**Protein-L-histidine N-pros-methyltransferase (METTL9), Homo sapiens**

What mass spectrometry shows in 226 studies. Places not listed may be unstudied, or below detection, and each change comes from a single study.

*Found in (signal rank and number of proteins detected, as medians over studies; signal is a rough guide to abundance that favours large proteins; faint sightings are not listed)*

- iPSC-derived dopaminergic neurons  rank 600 of 8800 (1 study)
- UPMM3 cells  rank 690 of 3200 (1 study)
- UPMM2 cells  rank 890 of 3000 (1 study)
- MNT-1 cells  rank 1300 of 5800 (2 studies, 920 to 1600)
- 92-1 cells  rank 1200 of 2900 (1 study)
- 451Lu cells  rank 1600 of 4000 (1 study)
- OV231 cells  rank 2100 of 7200 (1 study)
- OMM2.5 cells  rank 1500 of 3400 (1 study)
- proximal tubular epithelial cells  rank 2100 of 6400 (1 study)
- PEO1 cells  rank 2200 of 6300 (1 study)
- kidney  rank 2200 of 6400 (1 study)
- hESC-derived organoids  rank 2400 of 7200 (1 study)
- K029A cells  rank 2300 of 6600 (1 study)
- blastocyst  rank 2200 of 5800 (1 study)
- neutrophils  rank 2000 of 5000 (1 study)
- Flp-In T-REx 293 cells  rank 2800 of 8300 (1 study)
- differentiated neural progenitor cells  rank 2400 of 5900 (1 study)
- BE(2)-C cells  rank 2700 of 7400 (1 study)
- SW480 cells  rank 2700 of 7400 (6 studies, 1500 to 5300)
- UPMD2 cells  rank 1800 of 3200 (1 study)
- patient-derived tumoroids  rank 2600 of 6600 (1 study)
- SIG-M5 cells  rank 2500 of 5800 (1 study)
- cholangiocytes  rank 2900 of 7500 (1 study)
- D283 Med cells  rank 3300 of 9600 (1 study)
- umbilical vein endothelial cells  rank 2800 of 6500 (1 study)
- SK-MEL-2 cells  rank 2800 of 6600 (1 study)
- PL-21 cells  rank 2700 of 5700 (1 study)
- MM6 cells  rank 2700 of 5900 (1 study)
- SK-MEL-28 cells  rank 3800 of 11000 (1 study)
- MEL202 R625G-DEG cells  rank 3200 of 7900 (1 study)
- neural stem cells  rank 3400 of 8400 (2 studies, 1900 to 4800)
- 1BR3-hTERT cells  rank 3200 of 7400 (1 study)
- A673 cells  rank 3000 of 6300 (1 study)
- U-87 MG cells  rank 3500 of 7900 (2 studies, 2300 to 4700)
- dermal fibroblasts  rank 3100 of 6200 (4 studies, 2400 to 3600)
- WM239A cells  rank 3400 of 7200 (1 study)
- Tig120 fibroblasts  rank 2400 of 3500 (1 study)
- blood neutrophils  rank 2700 of 4400 (4 studies, 2300 to 2900)
- IMR-90 cells  rank 3600 of 7500 (1 study)
- N/TERT-1 keratinocytes  rank 3400 of 6900 (1 study)
- iPSC-derived neurons  rank 3600 of 7500 (4 studies, 3000 to 4400)
- U1 cells (Homo sapiens with Human immunodeficiency virus 1)  rank 3400 of 6400 (1 study)
- OV81.2 cells  rank 3600 of 7200 (1 study)
- retinal pigment epithelium  rank 3600 of 7100 (1 study)
- iPSC-derived cardiomyocytes  rank 3900 of 8500 (2 studies, 3400 to 4400)
- craniopharyngioma  rank 3100 of 5300 (1 study)
- keratinocytes  rank 3000 of 4900 (1 study)
- skin fibroblasts  rank 2900 of 4500 (3 studies, 2600 to 5800)
- iPSC-derived endothelial cells  rank 3500 of 6700 (1 study)
- iPSC-derived neuronal cells  rank 3800 of 7600 (1 study)
- MUTZ-3 cells  rank 2900 of 4200 (1 study)
- A375 cells  rank 4000 of 8000 (3 studies, 3800 to 5700)
- A2780 cells  rank 3800 of 7300 (1 study)
- RKO cells  rank 3800 of 7000 (1 study)
- HEK293 cells  rank 4000 of 7900 (8 studies, middle half 3100 to 4700)
- T-REx-293 cells  rank 4300 of 8900 (1 study)
- U937 cells  rank 3700 of 6400 (1 study)
- CD4+ T cells  rank 4000 of 7700 (2 studies, 2900 to 5200)
- H441 cells  rank 4100 of 7700 (2 studies, 3900 to 4200)
- mesenchymal stem cells  rank 3800 of 6800 (1 study)
- induced neurons  rank 4400 of 8700 (2 studies, 4200 to 4500)
- HAP1 cells  rank 4000 of 7200 (7 studies, 2700 to 5900)
- iPSC-derived astrocytes  rank 3900 of 6900 (3 studies, 3300 to 4300)
- foreskin fibroblasts  rank 3200 of 4800 (1 study)
- SU.86.86 cells  rank 4200 of 7900 (1 study)
- induced pluripotent stem cells  rank 4200 of 8000 (9 studies, middle half 3500 to 4800)
- HEK293T cells  rank 4400 of 8500 (7 studies, 3900 to 5700)
- Calu-3 cells  rank 4100 of 7400 (2 studies, 3900 to 4300)
- MCF7 cells  rank 4200 of 8000 (5 studies, 2900 to 5000)
- HepG2 cells  rank 4200 of 7900 (10 studies, middle half 4100 to 4500)
- pelvis  rank 3500 of 5400 (1 study)
- kidney tubular epithelial cells  rank 4600 of 9200 (1 study)
- ovarian tumor  rank 4200 of 7700 (2 studies, 2400 to 6100)
- 1321N1 cells  rank 5100 of 11000 (1 study)
- iPSC-derived neural cells  rank 4500 of 8300 (1 study)
- vertebra  rank 3700 of 5700 (1 study)
- LM3 cells  rank 3600 of 5300 (1 study)
- MelJuSo cells  rank 4000 of 6700 (1 study)
- monocyte-derived macrophages  rank 3900 of 6300 (2 studies, 3800 to 4000)
- brain endothelial cells  rank 4600 of 8500 (1 study)
- HUVEC  rank 4200 of 7300 (2 studies, 3200 to 5200)
- fibroblasts  rank 4100 of 6800 (3 studies, 2800 to 4500)
- Calu-3 cells (Homo sapiens with Severe acute respiratory syndrome coronavirus 2)  rank 4300 of 7500 (2 studies)
- peripheral blood AML blasts  rank 3700 of 5500 (1 study)
- microglia  rank 4200 of 7200 (1 study)
- A549-hACE2 cells  rank 4100 of 6700 (1 study)
- trophectoderm-like cells  rank 4700 of 8600 (1 study)
- cerebral organoids  rank 4300 of 7200 (2 studies, 3900 to 4700)
- PC-3 cells  rank 4400 of 7600 (3 studies, 4300 to 5400)
- peripheral blood mononuclear cells  rank 4100 of 6600 (1 study)
- Mono-Mac-6 cells  rank 3900 of 6000 (1 study)
- SNU-C5 cells (Homo sapiens with Escherichia coli)  rank 4900 of 9100 (1 study)
- A549 cells  rank 4300 of 7200 (7 studies, 2800 to 5600)
- SNU-C5 cells  rank 4600 of 8000 (1 study)
- MEG-01 cells  rank 4400 of 7300 (2 studies, 4300 to 4500)
- OVCAR-3 cells  rank 4800 of 8700 (2 studies, 3100 to 6400)
- medulloblastoma  rank 4700 of 8200 (1 study)
- medulloblastoma tumor  rank 4700 of 8300 (1 study)
- MIA PaCa-2 cells  rank 4800 of 8600 (1 study)
- A549-hACE2 cells (Homo sapiens with Severe acute respiratory syndrome coronavirus 2)  rank 4200 of 6700 (1 study)
- Flp-In 293 cells  rank 4500 of 7700 (1 study)
- LX-2 cells  rank 4400 of 7300 (2 studies, 3900 to 4900)
- BT-549 cells  rank 4500 of 7500 (1 study)
- lung endothelial cells  rank 4800 of 8500 (1 study)
- embryonic stem cells  rank 4700 of 8100 (4 studies, 4100 to 6100)
- leukemic stem/progenitor cells  rank 4600 of 7800 (1 study)
- liver sinusoidal endothelial cells  rank 4300 of 6800 (1 study)
- SH-SY5Y cells  rank 4700 of 8000 (10 studies, middle half 3900 to 5100)
- iPSC-derived retinal pigment epithelium  rank 4600 of 7600 (1 study)
- OCI-Ly1 cells  rank 4700 of 7900 (1 study)
- kidney endothelial cells  rank 4900 of 8500 (1 study)
- Jurkat cells  rank 4800 of 8400 (3 studies, 3900 to 5200)
- iPSC-derived macrophages  rank 5000 of 9100 (1 study)
- K562 cells  rank 4600 of 7700 (4 studies, 3000 to 5600)
- bone marrow mesenchymal stem cells  rank 4400 of 7100 (1 study)
- melanoma  rank 4600 of 7400 (2 studies, 4200 to 4900)
- aortic endothelial cells  rank 4900 of 8600 (1 study)
- prostate cancer organoids  rank 4500 of 7100 (1 study)
- SW620 cells  rank 4400 of 6800 (1 study)
- Caco-2 cells (Homo sapiens with Severe acute respiratory syndrome coronavirus 2)  rank 4600 of 7400 (1 study)
- SK-N-BE(2) cells  rank 4700 of 7600 (1 study)
- A549 cells (Homo sapiens with Simian adenovirus Y25 with Severe acute respiratory syndrome coronavirus 2)  rank 4300 of 6400 (1 study)
- fibroblasts (Homo sapiens with Human betaherpesvirus 5)  rank 4500 of 6900 (1 study)
- blood outgrowth endothelial cells  rank 5000 of 8300 (1 study)
- MCF10A cells  rank 4700 of 7300 (2 studies, 4600 to 4700)
- Caco-2 cells  rank 4700 of 7400 (1 study)
- embryoid bodies  rank 5400 of 9500 (1 study)
- MFM223 and MDA-MB-231 cells  rank 4600 of 6900 (1 study)
- Panc-1 cells  rank 4600 of 7000 (2 studies, 3600 to 5600)
- mesangial cells  rank 4600 of 6800 (1 study)
- liver endothelial cells  rank 5100 of 8400 (1 study)
- Huh7 cells  rank 5300 of 9000 (4 studies, 3600 to 5600)
- lymphoma cell lines  rank 5300 of 9100 (1 study)
- KM12C cells  rank 4600 of 6800 (1 study)
- placenta barrier model  rank 4800 of 7200 (1 study)
- prefrontal cortex  rank 5200 of 8500 (1 study)
- TT cells  rank 5100 of 8100 (1 study)
- cardiac endothelial cells  rank 5300 of 8400 (1 study)
- ARPE-19 cells  rank 5200 of 8300 (1 study)
- iPSC-derived cardiac cells  rank 4800 of 6800 (1 study)
- endothelial colony forming cells  rank 5300 of 8300 (1 study)
- DLD-1 cells  rank 5300 of 8100 (2 studies, 4400 to 6200)
- HMy2.C1R cells  rank 5200 of 7700 (1 study)
- HT-1080 cells  rank 5300 of 8200 (1 study)
- Merkel cell carcinoma xenograft tumor (Homo sapiens with Mus musculus)  rank 6100 of 11000 (1 study)
- MAST109 cells  rank 5600 of 8700 (1 study)
- mobilized peripheral blood CD34+ cells  rank 5400 of 8300 (1 study)
- MCF7 and T47D cells  rank 5200 of 7400 (1 study)
- SW1463 cells  rank 5700 of 8600 (1 study)
- U2OS cells  rank 5700 of 8700 (3 studies, 5100 to 5900)
- HEK293 Flp-In cells  rank 5700 of 8400 (1 study)
- HT-29 cells  rank 6100 of 9400 (2 studies, 5500 to 6700)
- JJN-3 cells  rank 5800 of 8400 (1 study)
- PSN1 cells  rank 6000 of 8900 (1 study)
- Mast97 cells  rank 6000 of 8700 (1 study)
- KCNR cells  rank 6000 of 8700 (1 study)
- prostate cancer cells  rank 6300 of 9600 (1 study)
- NCI-H660 cells  rank 6300 of 9500 (1 study)
- MDA-MB-231 cells  rank 6500 of 9400 (1 study)
- MDA-MB-468 cells  rank 7100 of 11000 (1 study)
- HCT116 cells  rank 7200 of 11000 (1 study)
- LS180 cells  rank 7600 of 11000 (1 study)

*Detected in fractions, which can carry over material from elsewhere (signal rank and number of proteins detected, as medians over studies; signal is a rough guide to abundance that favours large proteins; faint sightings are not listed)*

- metastatic melanoma tissue, extracellular vesicles  rank 420 of 6000 (1 study)
- SUM159PT cells, lipid droplets  rank 170 of 620 (1 study)
- HEK293T cells, REEP5-positive ER membrane vesicles  rank 890 of 3700 (1 study)
- A549 cells, late endosomes (Homo sapiens with Influenza A virus)  rank 1900 of 7200 (1 study)
- A549 cells, early endosomes (Homo sapiens with Influenza A virus)  rank 2000 of 7400 (1 study)

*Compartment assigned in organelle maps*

- endoplasmic reticulum, including peroxisome  NCI-H322 cells
- endoplasmic reticulum-Golgi intermediate compartment  HEK293 cells
- golgi apparatus  SGBS adipocytes

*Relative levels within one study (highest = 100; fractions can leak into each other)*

- biliary tract cancer cell lines 100, skin cancer cell lines 84, autonomic ganglia cancer cell lines 79, prostate cancer cell lines 62, down to bone cancer cell lines 46
- HCC1187 cells 100, HCC70 cells 81, BT-549 cells 81, HCC1569 cells 75, down to SK-BR-3 cells 57
- HCC38 cells 100, MCF7 cells 77, HCC1419 cells 70, CAL-51 cells 58, down to HCC1143 cells 43
- foreskin fibroblasts 100, embryonic stem cells 55, embryoid bodies 48
- PL-21 cells 100, MM6 cells 96, SIG-M5 cells 76, Mono-Mac-6 cells 41, down to ME-1 cells 3
- SK-MEL-1 cells 100, SH-4 cells 97, G-361 cells 15, SK-MEL-3 cells 11, down to RPMI-7951 cells 3
- MOLT-13 cells 100, HPB-ALL cells 96, Kasumi-10 cells 94, LC4-1 cells 75, down to COG-LL-356h cells 36
- SU.86.86 cells 100, TT cells 50, KYSE-270 cells 26, COR-L24 cells 21
- SK-N-AS cells 100, CAL-33 cells 57, Jurkat cells 44, HEK293T cells 40
- HepG2 cells 100, PLC/PRF/5 cells 99, Hep3B cells 90, HLE cells 75, down to HuH-6 cells 33
- NOMO-1 cells 100, MOLM-16 cells 34, K562 cells 19
- fractions of HEK293T cells: REEP5-positive ER membrane vesicles 100, microsomes 17, whole 6
- fractions of HEK293T cells: SEC61b-positive ER membrane vesicles 100, microsomes 24, whole 11
- fractions of MDA-MB-231 cells: motile vesicles 100, blebbisomes 56, large extracellular vesicles 32, small extracellular vesicles 19

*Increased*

- chromatin fraction of human BLaER1 cells; 24 h after induction vs uninduced, both DMSO vehicle: 7.7-fold (n=3)
- mitoplasts from human HEK293 cells; ATPAF1, ATPAF2 and FMC1 triple knockout vs wild type: 2.1-fold (n=2)
- H9 human embryonic stem cells differentiating into induced neurons by NGN2 induction; day 10 vs day 0 of neuronal differentiation: 1.4-fold (n=2)
- human Ff-I01 iPSCs differentiated into hepatocyte-like cells in 2D culture; day 13 of differentiation vs day 0 iPSCs: 2.3-fold (n=3)
- human Ff-I01 iPSCs differentiated into hepatocyte-like cells in 2D culture; day 17 of differentiation vs day 0 iPSCs: 2.4-fold (n=2)
- human Ff-I01 iPSCs differentiated into hepatocyte-like cells in 2D culture; day 21 of differentiation vs day 0 iPSCs: 2.2-fold (n=3)
- human K562 leukemia cells; CDS2 knockout vs control sgRNA: 3.5-fold (n=4)
- human NCI-H2030 lung cancer cells; CDS2 knockout vs control sgRNA: 2-fold (n=4)
- human PC3 prostate cancer cells vs human RWPE-1 benign prostate epithelial cells; PC3 prostate cancer cells vs benign RWPE-1 cells, both in MEM: 1.5-fold (n=3)
- human ReNcell neural stem cells differentiated into neurons; day 8 vs day 0 of neuronal induction, 2D culture: 1.4-fold (n=2)
- human ReNcell neural stem cells differentiated into neurons; day 18 vs day 0 of neuronal induction, 2D culture: 1.5-fold (n=2)
- human ReNcell neural stem cells differentiated into neurons; day 8 vs day 0 of neuronal induction, 3D culture: 1.4-fold (n=2)
- human ReNcell neural stem cells differentiated into neurons; day 18 vs day 0 of neuronal induction, 3D culture: 1.6-fold (n=2)
- in vitro differentiated human SGBS adipocytes; rosiglitazone vs DMSO (8 days): 1.5-fold (n=3)
- in vitro differentiated human SGBS adipocytes; 10 µM TBBPS vs DMSO (8 days): 1.5-fold (n=4)
- human SKOV3-IP1 ovarian cancer cells; 500 nM decitabine vs untreated: quantified only in decitabine (n=3)
- human U1 promonocytic cells latently infected with HIV-1; prostratin vs untreated: 1.4-fold (n=3)
- human U1 promonocytic cells latently infected with HIV-1; DON vs untreated: 1.7-fold (n=3)
- human U1 promonocytic cells latently infected with HIV-1; DON plus prostratin vs untreated: 1.5-fold (n=3)

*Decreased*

- human A549 lung adenocarcinoma cells; dexamethasone (1 µM, 48 h) vs untreated: 1.6-fold (n=4)
- human Calu-3 cells; SARS-CoV-2 infection (24 h) vs mock: 1.3-fold (n=3)
- normal human dermal fibroblasts cultured in vitro; conversion into adipocyte-like cells vs non-converted fibroblasts: 2.1-fold (n=6)
- patient-derived GNS166 glioma stem cells cultured as adherent neural stem cell cultures; 5 µM FRB44 vs untreated: 1.9-fold (n=4)
- patient-derived GNS166 glioma stem cells cultured as adherent neural stem cell cultures; 5 µM FRB56 vs untreated: 2-fold (n=4)
- human embryonic stem cell-derived skeletal muscle myotubes (GENEA016 line) differentiated in culture; follistatin vs untreated: 1.7-fold (n=3)
- decellularized extracellular matrix deposited by iPSC-derived cardiac fibroblasts; pro-fibrotic conditions (no bFGF, higher seeding density) vs control (bFGF): quantified only in Control (n=3)
- human K029A melanoma cells; chronic BRAF-inhibitor resistant vs parental, both DMSO-treated: 13-fold (n=3)
- fresh-frozen tumour tissue from patients with liver or bile duct cancers; hepatocellular carcinoma vs intrahepatic cholangiocarcinoma on normal liver: 2.8-fold (n=6)
- human SW620 colorectal adenocarcinoma cells vs human SW480 colorectal adenocarcinoma cells; SW620 vs SW480 cells: 1.9-fold (n=3)

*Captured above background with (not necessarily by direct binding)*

- GFP-Trap pull-downs from human HEK-293 T-REx Flp-In cells; GFP-METTL9 pull-down vs GFP alone: 84-fold (n=3)
- anti-FLAG pull-downs from mitochondria of human HEK293T cells; TOMM22-FLAG pull-down vs empty vector pull-down, both after tBu-PhoX crosslinking: quantified only in TOMM22-FLAG crosslinked (n=5)

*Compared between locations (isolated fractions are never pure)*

- Homo sapiens CD4+ T cells; membrane/organelle fraction vs cytosol, resting cells: 7.1-fold higher (n=3)
- Homo sapiens; cultured fibroblasts vs cultured keratinocytes: 2.7-fold higher (n=5)
- Homo sapiens; foreskin fibroblasts vs HS980 embryonic stem cells: 1.8-fold higher (n=3)
- human HEK293T cells expressing cleavable epitope-tagged REEP5; microsomes vs cell lysate: 2.6-fold higher (n=3)
- Homo sapiens; HepG2 cells vs PH5CH hepatocytes: 1.8-fold higher (n=3)
- extracellular vesicles from human MDA-MB-231 breast cancer cells; MoVes vs small EVs: 5.4-fold higher (n=3)
- Homo sapiens; RKO cells vs iPSCs: 2.6-fold higher (n=3)
- Homo sapiens; skull vs pelvis: 1.8-fold lower (n=15)